# CD44 knockdown versus control siRNA in human MDA-MB-468 breast cancer cells

CD44 is a transmembrane glycoprotein that serves as the main cell-surface receptor for hyaluronan and is used as a marker of tumour-initiating breast cancer cells. Triple-negative MDA-MB-468 breast cancer cells were transfected with siRNA against CD44 or with a control siRNA, and whole-cell proteomes were compared.

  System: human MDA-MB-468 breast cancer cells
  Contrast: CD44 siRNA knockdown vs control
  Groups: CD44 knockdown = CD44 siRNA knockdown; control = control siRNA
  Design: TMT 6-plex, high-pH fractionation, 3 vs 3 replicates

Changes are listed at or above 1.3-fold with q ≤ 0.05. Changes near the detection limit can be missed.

Of 6708 proteins tested, 100 were higher and 96 lower in “CD44 knockdown” than in “control”.

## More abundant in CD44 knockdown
  CHD6, Chromodomain-helicase-DNA-binding protein 6; 3.5x
  HIVEP1, Zinc finger protein 40; 3x
  WNK3, Serine/threonine-protein kinase WNK3; 2.8x
  CNTRL, Centriolin; 2.6x
  CEP152, Centrosomal protein of 152 kDa; 2.4x
  KIF2B, Kinesin-like protein KIF2B; 2.4x
  PARD6B, Partitioning defective 6 homolog beta; 2x
  ELP5, Elongator complex protein 5; 2x
  NES, Nestin; 1.9x
  ZNHIT3, Zinc finger HIT domain-containing protein 3; 1.8x
  LDLR, Low-density lipoprotein receptor; 1.8x
  CYP1A1, Cytochrome P450 1A1; 1.8x
  ACP3, Prostatic acid phosphatase; 1.7x
  CCDC120, Coiled-coil domain-containing protein 120; 1.7x
  TMEM14C, Transmembrane protein 14C; 1.7x
  GON4L, GON-4-like protein; 1.7x
  SLC38A2, Sodium-coupled neutral amino acid symporter 2; 1.6x
  OGDHL, 2-oxoglutarate dehydrogenase-like, mitochondrial; 1.6x
  DIAPH3, Protein diaphanous homolog 3; 1.6x
  KIF20B, Kinesin-like protein KIF20B; 1.6x
  TASOR, Protein TASOR; 1.6x
  CES1, Liver carboxylesterase 1; 1.6x
  PPIAL4G, Peptidyl-prolyl cis-trans isomerase A-like 4G; 1.5x
  TUFT1, Tuftelin; 1.5x
  TDRD7, Tudor domain-containing protein 7; 1.5x
  FLCN, Folliculin; 1.5x
  HSH2D, Hematopoietic SH2 domain-containing protein; 1.5x
  FOSL1, Fos-related antigen 1; 1.5x
  GDF15, Growth/differentiation factor 15; 1.5x
  EPHA2, Ephrin type-A receptor 2; 1.5x
  DCTD, Deoxycytidylate deaminase; 1.5x
  UBE2C, Ubiquitin-conjugating enzyme E2 C; 1.5x
  TROAP, Tastin; 1.5x
  IFIT3, Interferon-induced protein with tetratricopeptide repeats 3; 1.5x
  HACE1, E3 ubiquitin-protein ligase HACE1; 1.5x
  PKMYT1, Membrane-associated tyrosine- and threonine-specific cdc2-inhibitory kinase; 1.5x
  RBM7, RNA binding motif protein 7, isoform CRA_c; 1.5x
  ZNF106, Zinc finger protein 106; 1.5x
  ARHGEF18, Rho guanine nucleotide exchange factor 18; 1.5x
  UBE2S, Ubiquitin-conjugating enzyme E2 S; 1.5x
  AURKA, Aurora kinase A; 1.5x
  IFIT1, Antiviral innate immune response effector IFIT1; 1.4x
  DGUOK, Deoxyguanosine kinase, mitochondrial; 1.4x
  INCENP, Inner centromere protein; 1.4x
  ZNF221, Zinc finger protein 221; 1.4x
  IFITM3, Interferon-induced transmembrane protein 3; 1.4x
  GDPD1, Lysophospholipase D GDPD1; 1.4x
  NPC1, NPC intracellular cholesterol transporter 1; 1.4x
  RRM2, Ribonucleoside-diphosphate reductase subunit M2; 1.4x
  ZCCHC3, Zinc finger CCHC domain-containing protein 3; 1.4x
  AURKB, Aurora kinase B; 1.4x
  ICAM1, Intercellular adhesion molecule 1; 1.4x
  CARD14, Caspase recruitment domain-containing protein 14; 1.4x
  EHD3, EH domain-containing protein 3; 1.4x
  NCSTN, Nicastrin; 1.4x
  CCNB1, G2/mitotic-specific cyclin-B1; 1.4x
  SYDE2, Rho GTPase-activating protein SYDE2; 1.4x
  CDKL5, Cyclin-dependent kinase-like 5; 1.4x
  PLK1, Serine/threonine-protein kinase PLK1; 1.4x
  VTI1B, Vesicle transport through interaction with t-SNAREs homolog 1B; 1.4x
  AKAP17A, A-kinase anchor protein 17A; 1.4x
  SHCBP1, SHC SH2 domain-binding protein 1; 1.4x
  POLR2J2, DNA-directed RNA polymerase II subunit RPB11-b1; 1.4x
  WEE1, Wee1-like protein kinase; 1.4x
  SESN2, Sestrin-2; 1.4x
  FBXO5, F-box only protein 5; 1.4x
  BIRC5, Baculoviral IAP repeat-containing protein 5; 1.4x
  CDCA8, Borealin; 1.4x
  LAMA4, Laminin subunit alpha-4; 1.4x
  GMNN, Geminin; 1.4x
  EOGT, EGF domain-specific O-linked N-acetylglucosamine transferase; 1.4x
  RMND5A, E3 ubiquitin-protein transferase RMND5A; 1.4x
  TPRG1L, Tumor protein p63-regulated gene 1-like protein; 1.4x
  ZNF609, Zinc finger protein 609; 1.3x
  GLYATL2, Glycine N-acyltransferase-like protein 2; 1.3x
  REXO1, RNA exonuclease 1 homolog; 1.3x
  RNGTT, mRNA-capping enzyme; 1.3x
  POGLUT3, Protein O-glucosyltransferase 3; 1.3x
  BTN2A1, Butyrophilin subfamily 2 member A1; 1.3x
  C5orf22, UPF0489 protein C5orf22; 1.3x
  TSC2, Tuberin; 1.3x
  SEC14L4, SEC14-like protein 4; 1.3x
  SASS6, Spindle assembly abnormal protein 6 homolog; 1.3x
  TMPPE, Transmembrane protein with metallophosphoesterase domain; 1.3x
  SPIN4, Spindlin-4; 1.3x
  ACTMAP, Actin maturation protease; 1.3x
  MAFF, Transcription factor MafF; 1.3x
  AK6, Adenylate kinase isoenzyme 6; 1.3x
  CDK1, Cyclin-dependent kinase 1; 1.3x
  MST1R, Macrophage-stimulating protein receptor; 1.3x
  CTNNA1, Catenin alpha-1; 1.3x
  GBA2, Non-lysosomal glucosylceramidase; 1.3x
  TNFAIP2, Tumor necrosis factor alpha-induced protein 2; 1.3x
  CYP4X1, Cytochrome P450 4X1; 1.3x
  USP18, Ubl carboxyl-terminal hydrolase 18; 1.3x
  YRDC, Threonylcarbamoyl-AMP synthase; 1.3x
  NCBP2AS2, Protein NCBP2AS2; 1.3x
  PPP3CB, Serine/threonine-protein phosphatase 2B catalytic subunit beta isoform; 1.3x
  DDX12P, Putative ATP-dependent DNA helicase DDX12; 1.3x
  TACC3, Transforming acidic coiled-coil-containing protein 3; 1.3x

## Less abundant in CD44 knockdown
  EFNB2, Ephrin-B2; 2.6x
  CDK6, Cyclin-dependent kinase 6; 2.1x
  ZKSCAN1, Zinc finger protein with KRAB and SCAN domains 1; 1.9x
  CD44, CD44 antigen; 1.9x
  GLUL, Glutamine synthetase; 1.8x
  HLTF, Helicase-like transcription factor; 1.8x
  CD109, CD109 antigen; 1.8x
  PDCD4, Programmed cell death protein 4; 1.7x
  TRPS1, Zinc finger transcription factor Trps1; 1.7x
  QKI, KH domain-containing RNA-binding protein QKI; 1.7x
  BAZ1A, Bromodomain adjacent to zinc finger domain protein 1A; 1.6x
  LYPD3, Ly6/PLAUR domain-containing protein 3; 1.6x
  ALCAM, CD166 antigen; 1.6x
  IRS1, Insulin receptor substrate 1; 1.6x
  BBX, HMG box transcription factor BBX; 1.5x
  ANO6, Anoctamin-6; 1.5x
  YAF2, YY1-associated factor 2; 1.5x
  TBL1X, F-box-like/WD repeat-containing protein TBL1X; 1.5x
  MAGI3, Membrane-associated guanylate kinase, WW and PDZ domain-containing protein 3; 1.5x
  NFIX, Nuclear factor 1 X-type; 1.5x
  TMEM87A, Transmembrane protein 87A; 1.5x
  LY6D, Lymphocyte antigen 6D; 1.5x
  LGALS1, Galectin-1; 1.5x
  ZNF806, Zinc finger protein 806; 1.4x
  PWWP2A, PWWP domain-containing protein 2A; 1.4x
  PTMA, Thymosin alpha-1; 1.4x
  ELAPOR1, Endosome/lysosome-associated apoptosis and autophagy regulator 1; 1.4x
  RO60, RNA-binding protein RO60; 1.4x
  CD151, CD151 antigen; 1.4x
  S100A2, Protein S100-A2; 1.4x
  SH3PXD2A, SH3 and PX domain-containing protein 2A; 1.4x
  TNPO3, Transportin-3; 1.4x
  LPP, Lipoma-preferred partner; 1.4x
  AZGP1, Zinc-alpha-2-glycoprotein; 1.4x
  GSDMC, Gasdermin-C; 1.4x
  DAP, Death-associated protein 1; 1.4x
  TFCP2L1, Transcription factor CP2-like protein 1; 1.4x
  FAM111A, Serine protease FAM111A; 1.4x
  SYTL1, Synaptotagmin-like protein 1; 1.4x
  ARFGAP3, ADP-ribosylation factor GTPase-activating protein 3; 1.4x
  NSRP1, Nuclear speckle splicing regulatory protein 1; 1.4x
  CDH1, Cadherin-1; 1.4x
  ERGIC2, Endoplasmic reticulum-Golgi intermediate compartment protein 2; 1.4x
  AHNAK, Neuroblast differentiation-associated protein AHNAK; 1.4x
  ARL2BP, ADP-ribosylation factor-like protein 2-binding protein; 1.4x
  ZBTB7A, Zinc finger and BTB domain-containing protein 7A; 1.4x
  ADIRF, Adipogenesis regulatory factor; 1.4x
  BCAM, Basal cell adhesion molecule; 1.4x
  DIRAS2, GTP-binding protein Di-Ras2; 1.4x
  ZNF66, Zinc finger protein 66; 1.4x
  TPBG, Trophoblast glycoprotein; 1.4x
  NACC1, Nucleus accumbens-associated protein 1; 1.4x
  GHITM, Growth hormone-inducible transmembrane protein; 1.4x
  LIMS1, LIM and senescent cell antigen-like-containing domain protein 1; 1.4x
  PRXL2A, Peroxiredoxin-like 2A; 1.4x
  CYLD, Ubiquitin carboxyl-terminal hydrolase CYLD; 1.4x
  FOXK2, Forkhead box protein K2; 1.4x
  CAST, Calpastatin; 1.4x
  TGOLN2, Trans-Golgi network integral membrane protein 2; 1.4x
  ADI1, Acireductone dioxygenase; 1.4x
  ICE2, Little elongation complex subunit 2; 1.3x
  PPP3R1, Calcineurin subunit B type 1; 1.3x
  LY75, Lymphocyte antigen 75; 1.3x
  EFHD1, EF-hand domain-containing protein D1; 1.3x
  SORT1, Sortilin; 1.3x
  GGT1, Glutathione hydrolase 1 proenzyme; 1.3x
  F11R, Junctional adhesion molecule A; 1.3x
  PPIG, Peptidyl-prolyl cis-trans isomerase G; 1.3x
  ZFP36L1, mRNA decay activator protein ZFP36L1; 1.3x
  REST, RE1-silencing transcription factor; 1.3x
  PRKAR2B, cAMP-dependent protein kinase type II-beta regulatory subunit; 1.3x
  ADAM10, Disintegrin and metalloproteinase domain-containing protein 10; 1.3x
  MUC1, Mucin-1; 1.3x
  CD9, Tetraspanin; 1.3x
  CD14, Monocyte differentiation antigen CD14; 1.3x
  PALM2AKAP2, PALM2-AKAP2 fusion protein; 1.3x
  DAG1, Dystroglycan 1; 1.3x
  STK38, Serine/threonine-protein kinase 38; 1.3x
  PPP4R3B, Serine/threonine-protein phosphatase 4 regulatory subunit 3B; 1.3x
  AHNAK2, Protein AHNAK2; 1.3x
  CLDN10, Claudin-10; 1.3x
  NOTCH1, Neurogenic locus notch homolog protein 1; 1.3x
  PM20D2, Xaa-Arg dipeptidase; 1.3x
  GNAI2, Guanine nucleotide-binding protein G(i) subunit alpha-2; 1.3x
  S100A10, Protein S100-A10; 1.3x
  ARVCF, Splicing regulator ARVCF; 1.3x
  CORO1A, Coronin-1A; 1.3x
  PHF3, PHD finger protein 3; 1.3x
  AAMDC, Mth938 domain-containing protein; 1.3x
  DSP, Desmoplakin; 1.3x
  GPATCH11, G patch domain-containing protein 11; 1.3x
  GALNT7, N-acetylgalactosaminyltransferase 7; 1.3x
  PODXL, Podocalyxin; 1.3x
  ALPG, Alkaline phosphatase, germ cell type; 1.3x
  CNOT8, CCR4-NOT transcription complex subunit 8; 1.3x
  ATP2B4, Plasma membrane calcium-transporting ATPase 4; 1.3x

CD44 itself falls about 1.9-fold, together with other surface proteins such as ALCAM (CD166), CD109, LYPD3 and CD151, and with cyclin-dependent kinase 6 and ephrin-B2. Some changes may reflect siRNA off-target effects, and isobaric tagging tends to compress fold changes.